**lppZ, Probable conserved lipoprotein LppZ, Mycobacterium tuberculosis**

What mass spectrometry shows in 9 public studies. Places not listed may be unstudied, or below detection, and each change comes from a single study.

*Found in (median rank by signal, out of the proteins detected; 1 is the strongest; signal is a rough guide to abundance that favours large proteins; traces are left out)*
* cultured cells; no. 600 of 2100 (8 studies, middle half 430 to 630)

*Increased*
* acid stress pH 4.5 vs pH 6.5, in culture filtrate of Mycobacterium tuberculosis clinical isolate S169 cultures: 3.6x (n=3)

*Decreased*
* acid stress pH 4.5 vs pH 6.5, in cell lysate of Mycobacterium tuberculosis clinical isolate S169 cultures: 1.9x (n=3)